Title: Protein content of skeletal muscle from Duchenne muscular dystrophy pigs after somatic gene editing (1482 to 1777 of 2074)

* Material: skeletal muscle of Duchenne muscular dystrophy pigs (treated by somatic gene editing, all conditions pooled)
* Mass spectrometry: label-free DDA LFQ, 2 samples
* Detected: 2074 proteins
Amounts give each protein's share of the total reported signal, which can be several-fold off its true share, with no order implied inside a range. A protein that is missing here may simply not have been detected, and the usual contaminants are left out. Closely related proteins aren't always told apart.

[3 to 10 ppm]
ATP-binding cassette sub-family F member 1 (ABCF1); cAMP-regulated phosphoprotein 19 (ARPP19); Complement C1q subcomponent subunit A (C1QA); Complement component C7 (C7); Scavenger receptor cysteine-rich type 1 protein M130 (CD163); Casein kinase II subunit beta (CSNK2B); Pro-cathepsin H (CTSH); Cytochrome b5 (CYB5A); Epoxide hydrolase 1 (EPHX1); FUN14 domain-containing protein 2 (FUNDC2); Glutamine synthetase (GLUL); Ragulator complex protein LAMTOR5 (LAMTOR5); LIM domain and actin-binding protein 1 (LIMA1); Matrix Gla protein (MGP); ATP synthase F(0) complex subunit 8 (MT-ATP8); NADH-ubiquinone oxidoreductase chain 2 (MT-ND2).
NPC intracellular cholesterol transporter 2 (NPC2); mitogen-activated protein kinase 12 (NP_001020395.1); 2-5-oligoadenylate synthase 2 (NP_001026966.1); proteasome subunit beta type-9 (NP_001033050.1); cystatin-C precursor (NP_001038067.1); hematological and neurological expressed 1-like protein (NP_001041535.1); monocyte differentiation antigen CD14 precursor (NP_001090914.2); complement component C9 precursor (NP_001090917.1); cytochrome c oxidase subunit 7A2, mitochondrial (NP_001090953.1); COP9 signalosome complex subunit 5 (NP_001098770.1); probable aminopeptidase NPEPL1 (NP_001116620.1); tenascin-X precursor (NP_001116676.1); CD209 antigen (NP_001123444.1); DCC-interacting protein 13-alpha (NP_001128438.1); histone-lysine N-methyltransferase SMYD1 (NP_001153561.1); actin-related protein 2/3 complex subunit 5-like protein (NP_001172063.1).
V-type proton ATPase subunit G 1 (NP_001177123.1); small nuclear ribonucleoprotein F (NP_001177142.1); peptidyl-prolyl cis-trans isomerase FKBP4 (NP_001182266.1); transmembrane emp24 domain-containing protein 7 precursor (NP_001189469.1); cell cycle and apoptosis regulator protein 2 (NP_001193269.1); periostin isoform 1 precursor (NP_001193276.1); transmembrane emp24 domain-containing protein 5 precursor (NP_001230624.1); thioredoxin, mitochondrial (NP_001230634.1); eukaryotic translation initiation factor 3 subunit L (NP_001231015.1); glucosamine-6-phosphate isomerase 1 (NP_001231022.1); EGF-containing fibulin-like extracellular matrix protein 1 precursor (NP_001231190.1); thyroid hormone-inducible hepatic protein (NP_001231305.1); glia maturation factor beta (NP_001231390.1); synaptobrevin homolog YKT6 (NP_001231843.1); ADP-ribosylation factor-like protein 8B (NP_001239143.1); CD74 antigen (NP_998939.1).
myocilin precursor (NP_999151.1); tropomodulin-3 (NP_999459.1); cytochrome P450 2B22 precursor (NP_999578.1); GTPase NRas (NRAS); Optineurin (OPTN); 1-phosphatidylinositol 4,5-bisphosphate phosphodiesterase delta-4 (PLCD4); Ribose-5-phosphate isomerase (RPIA); Selenoprotein F (SELENOF); Signal transducer and activator of transcription 5B (STAT5B/STAT5A); Transferrin receptor protein 1 (TFRC); Transthyretin (TTR); NADP-dependent malic enzyme (XP_001924368.2); zinc finger CCCH domain-containing protein 15 (XP_001926651.2); 5-nucleotidase (XP_001927130.1); phosphatidylinositol transfer protein beta isoform isoform X2 (XP_001927816.1); prostaglandin E synthase 2 (XP_001927971.1).
ribonuclease T2 (XP_001928120.2); serpin A3-6 (XP_001928879.1); LDLR chaperone MESD (XP_001928898.1); endophilin-B2 isoform X11 (XP_001928957.1); vacuolar protein sorting-associated protein 4B (XP_003121747.3); splicing factor 1 (XP_003122635.3); fermitin family homolog 3 (XP_003122642.2); methylthioribulose-1-phosphate dehydratase (XP_003122918.2); mitochondrial import inner membrane translocase subunit TIM44 (XP_003123248.1); H/ACA ribonucleoprotein complex subunit 2 (XP_003123719.3); isochorismatase domain-containing protein 1 (XP_003123949.1); N-acetyl-D-glucosamine kinase isoform X1 (XP_003125091.3); protein phosphatase 1B (XP_003125227.2); collagen triple helix repeat-containing protein 1 (XP_003125583.2); SAP domain-containing ribonucleoprotein (XP_003126304.1); splicing factor U2AF 26 kDa subunit isoform X4 (XP_003127103.1).
eukaryotic translation initiation factor 3 subunit K isoform X2 (XP_003127167.2); platelet-activating factor acetylhydrolase IB subunit gamma isoform X1 (XP_003127220.1); peptidyl-prolyl cis-trans isomerase C (XP_003129089.2); dipeptidyl peptidase 1 isoform X1 (XP_003129789.1); cerebral dopamine neurotrophic factor (XP_003130787.1); acid ceramidase (XP_003134235.3); LSM8 homolog, U6 small nuclear RNA associated (XP_003134801.1); adipocyte enhancer-binding protein 1 (XP_003134934.1); calponin-2 (XP_003354007.2); mitochondrial pyruvate carrier 2 (XP_003355118.1); tyrosine-protein phosphatase non-receptor type 6 isoform X2 (XP_003355638.1); adenine phosphoribosyltransferase isoform X4 (XP_003355772.1); syncoilin isoform X4 (XP_003356339.1); mitogen-activated protein kinase 14 isoform X2 (XP_003356663.1); poly (XP_003357689.2); ras-related protein Rab-18 isoform X1 (XP_003357800.1).
DCN1-like protein 1 isoform X1 (XP_003358743.1); gamma-adducin isoform X2 (XP_003359413.1); COP9 signalosome complex subunit 9 (XP_003359754.1); galectin-related protein isoform X2 (XP_003481250.1); 2-methoxy-6-polyprenyl-1,4-benzoquinol methylase, mitochondrial (XP_003483483.2); COP9 signalosome complex subunit 7a (XP_005652655.1); 5-AMP-activated protein kinase subunit beta-2 isoform X1 (XP_005653124.1); vacuolar protein sorting-associated protein 4A isoform X2 (XP_005655824.1); E3 ubiquitin/ISG15 ligase TRIM25 (XP_005657028.3); leucine-rich repeat-containing protein 20 (XP_005657461.1); isoaspartyl peptidase/L-asparaginase isoform X2 (XP_005660857.1); vesicular integral-membrane protein VIP36 isoform X1 (XP_005661508.1); eukaryotic translation initiation factor 3 subunit H isoform X2 (XP_005662949.1); nitrilase homolog 1 isoform X3 (XP_005663231.1); Golgi apparatus protein 1 (XP_005664408.2); tubulointerstitial nephritis antigen-like isoform X1 (XP_005665216.2).
exportin-5 (XP_005666094.2); ankyrin-3 (XP_005671069.2); prolyl 4-hydroxylase subunit alpha-1 isoform X1 (XP_005671109.1); mitochondrial antiviral-signaling protein isoform X1 (XP_005672820.1); B-cell receptor-associated protein 31 isoform X2 (XP_005674061.1); translocon-associated protein subunit delta isoform X2 (XP_005674066.1); MICOS complex subunit MIC26 (XP_005674521.2); alpha-adducin (XP_013833946.2); very-long-chain (3R)-3-hydroxyacyl-CoA dehydratase 1 (XP_013835687.2); hematopoietic lineage cell-specific protein (XP_013836417.1); gamma-synuclein isoform X1 (XP_013838851.1); stomatin-like protein 2, mitochondrial (XP_013841770.2); 3-hydroxybutyrate dehydrogenase type 2 (XP_013844819.1); CDGSH iron-sulfur domain-containing protein 2 (XP_013844843.1); tripeptidyl-peptidase 1 isoform X2 (XP_013844908.1); COMM domain-containing protein 9 (XP_013845612.2).
pleckstrin homology domain-containing family O member 2 (XP_013848345.1); transcriptional activator protein Pur-alpha (XP_013850661.1); regulator of microtubule dynamics protein 1 isoform X5 (XP_013852092.1); tripartite motif-containing protein 55 isoform X5 (XP_013852169.1); nucleolar protein 3 isoform X3 (XP_013853687.1); phospholipase A-2-activating protein isoform X4 (XP_020918378.1); plasma membrane calcium-transporting ATPase 4 isoform X5 (XP_020918858.1); synaptophysin-like protein 1 (XP_020919174.1); protein phosphatase 1 regulatory subunit 12B isoform X3 (XP_020920207.1); ubiquilin-1 isoform X2 (XP_020920318.1); ubiquitin-associated protein 2 isoform X3 (XP_020920352.1); supervillin isoform X23 (XP_020920436.1); retinal dehydrogenase 1 (XP_020920570.1); paraspeckle component 1 isoform X4 (XP_020921081.1); gamma-sarcoglycan isoform X8 (XP_020921120.1); clathrin light chain A isoform X4 (XP_020921680.1).
THO complex subunit 4 isoform X2 (XP_020922091.1); protein phosphatase 1 regulatory subunit 27 (XP_020922094.1); 39S ribosomal protein L12, mitochondrial isoform X2 (XP_020922114.1); acidic leucine-rich nuclear phosphoprotein 32 family member B (XP_020922136.1); probable ATP-dependent RNA helicase DDX5 isoform X2 (XP_020922420.1); alanyl-tRNA editing protein Aarsd1 (XP_020922627.1); coatomer subunit zeta-2 (XP_020922751.1); luc7-like protein 3 isoform X6 (XP_020922850.1); pre-mRNA-processing-splicing factor 8 (XP_020923228.1); alpha-2-antiplasmin (XP_020923238.1); ubiquitin-conjugating enzyme E2 G1 (XP_020923359.1); dual specificity mitogen-activated protein kinase kinase 3 isoform X6 (XP_020923719.1); NEDD8-activating enzyme E1 catalytic subunit isoform X5 (XP_020924861.1); muscleblind-like protein 1 isoform X22 (XP_020925331.1); vitamin K-dependent protein S (XP_020926395.1); MAP3K7 C-terminal-like protein isoform X2 (XP_020926540.1).
annexin A8 isoform X1 (XP_020927616.1); eIF-2-alpha kinase activator GCN1 (XP_020928793.1); xaa-Pro aminopeptidase 1 isoform X4 (XP_020928849.1); SEC23-interacting protein (XP_020929123.1); up-regulated during skeletal muscle growth protein 5 (XP_020929150.1); phenazine biosynthesis-like domain-containing protein isoform X2 (XP_020929187.1); lysyl oxidase homolog 2 (XP_020929774.1); basic leucine zipper and W2 domain-containing protein 1 isoform X1 (XP_020930173.1); ras-associated and pleckstrin homology domains-containing protein 1 (XP_020930982.1); calcium-binding protein 39 (XP_020931393.1); protein farnesyltransferase/geranylgeranyltransferase type-1 subunit alpha (XP_020933197.1); RNA-binding protein Raly isoform X7 (XP_020933471.1); adenosine deaminase (XP_020933637.1); RNA-binding protein 39 isoform X7 (XP_020933942.1); heterogeneous nuclear ribonucleoprotein H2 (XP_020935324.1); ubiquilin-2 (XP_020935490.1).
methyl-CpG-binding protein 2 (XP_020936461.1); acyl-coenzyme A thioesterase 9, mitochondrial isoform X1 (XP_020936491.1); dipeptidyl peptidase 2 isoform X1 (XP_020936710.1); protein HP-25 homolog 1-like (XP_020937134.1); complement factor H isoform X6 (XP_020937507.1); lymphocyte-specific protein 1 isoform X4 (XP_020938263.1); reticulon-3 (XP_020938562.1); triokinase/FMN cyclase (XP_020938600.1); nucleobindin-2 (XP_020938935.1); glutaryl-CoA dehydrogenase, mitochondrial isoform X2 (XP_020939374.1); protein PRRC1 (XP_020940365.1); calcium/calmodulin-dependent protein kinase type II subunit alpha isoform X9 (XP_020940680.1); SUMO-conjugating enzyme UBC9 isoform X2 (XP_020941364.1); general transcription factor II-I isoform X6 (XP_020942003.1); vitamin K epoxide reductase complex subunit 1 isoform X2 (XP_020942062.1); isoleucine--tRNA ligase, cytoplasmic isoform X2 (XP_020942646.1).
eukaryotic translation initiation factor 5B isoform X2 (XP_020942852.1); atlastin-2 isoform X9 (XP_020943278.1); chromatin target of PRMT1 protein isoform X5 (XP_020944195.1); adenosylhomocysteinase 2 isoform X2 (XP_020944311.1); copine-3 isoform X4 (XP_020944818.1); acidic leucine-rich nuclear phosphoprotein 32 family member E isoform X1 (XP_020945578.1); olfactomedin-like protein 3 isoform X2 (XP_020945682.1); ras-related protein Rap-1A isoform X1 (XP_020945693.1); ras-related protein Rab-5B (XP_020947456.1); prolow-density lipoprotein receptor-related protein 1 (XP_020947485.1); haloacid dehalogenase-like hydrolase domain-containing protein 2 isoform X2 (XP_020948431.1); serine/arginine-rich splicing factor 10 isoform X5 (XP_020949040.1); adenylate kinase 4, mitochondrial isoform X2 (XP_020949266.1); GTP-binding protein RAD (XP_020949688.1); 17-beta-hydroxysteroid dehydrogenase 14 (XP_020950364.1); myeloid-associated differentiation marker (XP_020950568.1).
protein LZIC (XP_020950968.1); microtubule-associated protein RP/EB family member 2 isoform X3 (XP_020951924.1); far upstream element-binding protein 1 isoform X16 (XP_020952097.1); glutathione peroxidase 7 (XP_020952292.1); prolyl 3-hydroxylase 1 isoform X2 (XP_020952569.1); EH domain-containing protein 4 (XP_020953010.1); gephyrin isoform X20 (XP_020953682.1); ecto-ADP-ribosyltransferase 3 isoform X2 (XP_020956054.1); protein transport protein Sec24D (XP_020956360.1); transmembrane glycoprotein NMB isoform X3 (XP_020957579.1); rho-related GTP-binding protein RhoG isoform X1 (XP_020957600.1).

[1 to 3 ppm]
ADP-ribosylation factor-like protein 3 (ARL3); Protein ATP1B4 (ATP1B4); Cysteine and histidine-rich domain-containing protein 1 (CHORDC1); Ficolin-2 (FCN2); Interferon-induced GTP-binding protein Mx1 (MX1); Neurolysin, mitochondrial (NLN); alpha-sarcoglycan precursor (NP_001137594.1); cytochrome b5 type B (NP_001153064.1); E3 ubiquitin-protein ligase TRIM63 (NP_001171685.1).
antigen peptide transporter 2 (NP_001193370.1); glutathione synthetase (NP_001231554.1); CD97 antigen precursor (NP_999090.2); Prostaglandin reductase 1 (PTGR1); KH domain-containing RNA-binding protein QKI (QKI); RNA-binding protein 4B (RBM4B); Retinol-binding protein 4 (RBP4); Protein S100-A12 (S100A12); U1 small nuclear ribonucleoprotein A (SNRPA).
RNA-binding protein 24 (XP_001925482.1); immunoglobulin-binding protein 1 (XP_001927405.1); U6 snRNA-associated Sm-like protein LSm7 (XP_003123072.2); apoptosis-associated speck-like protein containing a CARD (XP_003124516.1); eukaryotic elongation factor 2 kinase (XP_003124599.4); protein FAM98A (XP_003125297.1); V-type proton ATPase subunit E 1 (XP_003126641.3); mitochondrial import inner membrane translocase subunit Tim8 B (XP_003129897.3); mitochondrial-processing peptidase subunit beta (XP_003130289.1).
sorting nexin-9 isoform X2 (XP_003353219.1); LRRN4 C-terminal-like protein (XP_003353868.2); ras-related protein R-Ras (XP_003356046.1); adenosine kinase isoform X3 (XP_003359289.1); sorbin and SH3 domain-containing protein 2 isoform X23 (XP_003359519.1); lipoamide acyltransferase component of branched-chain alpha-keto acid dehydrogenase complex, mitochondrial isoform X2 (XP_003481553.2); V-type proton ATPase subunit B, brain isoform (XP_003483427.1); protein phosphatase 1 regulatory subunit 14C (XP_005659204.1); actin-related protein 2/3 complex subunit 1A isoform X1 (XP_005661912.1).
hepatocyte growth factor activator isoform X2 (XP_005666566.1); redox-regulatory protein FAM213A isoform X3 (XP_005671198.1); proline synthase co-transcribed bacterial homolog protein isoform X2 (XP_013839538.1); thrombospondin-3 (XP_013852472.2); importin subunit alpha-7 isoform X2 (XP_013854562.2); C4b-binding protein alpha chain isoform X2 (XP_020918981.1); dnaJ homolog subfamily A member 1 isoform X1 (XP_020919646.1); importin-9 isoform X2 (XP_020920179.1); LIM domain only protein 7 isoform X27 (XP_020921371.1).
centromere protein V isoform X1 (XP_020921945.1); glycylpeptide N-tetradecanoyltransferase 1 (XP_020922505.1); C-Jun-amino-terminal kinase-interacting protein 4 isoform X20 (XP_020922874.1); dystroglycan (XP_020924419.1); protein ABHD14B (XP_020924534.1); signal recognition particle receptor subunit beta (XP_020925129.1); synaptosomal-associated protein 23 isoform X2 (XP_020925800.1); cytoplasmic dynein 1 light intermediate chain 1 (XP_020927201.1); programmed cell death protein 4 (XP_020928876.1).
sorbin and SH3 domain-containing protein 1 isoform X42 (XP_020929829.1); SPATS2-like protein isoform X3 (XP_020930243.1); Golgi reassembly-stacking protein 2 (XP_020930487.1); splicing factor 3B subunit 1 isoform X2 (XP_020931174.1); ubiquitin-protein ligase E3A isoform X3 (XP_020932141.1); nucleolar protein 56 isoform X1 (XP_020932924.1); pseudouridine-5-phosphatase isoform X2 (XP_020936178.1); immunoglobulin heavy variable 3-23 (XP_020937734.1); myeloid-derived growth factor (XP_020939706.1).
ubiquitin-conjugating enzyme E2 R1 (XP_020939965.1); NFU1 iron-sulfur cluster scaffold homolog, mitochondrial isoform X3 (XP_020943073.1); bolA-like protein 2 (XP_020943695.1); poly(U)-binding-splicing factor PUF60 isoform X2 (XP_020946096.1); methionine--tRNA ligase, cytoplasmic isoform X2 (XP_020947526.1); complement C1q subcomponent subunit C isoform X1 (XP_020949253.1); anamorsin (XP_020949568.1); sorting nexin-1 (XP_020949569.1); NEDD8-activating enzyme E1 regulatory subunit (XP_020949669.1).
regulator of chromosome condensation isoform X4 (XP_020951332.1); fibronectin type III and SPRY domain-containing protein 2 isoform X2 (XP_020954554.1); striatin-3 isoform X5 (XP_020955548.1); ribosyldihydronicotinamide dehydrogenase (XP_020955776.1); signal recognition particle subunit SRP72 (XP_020956195.1).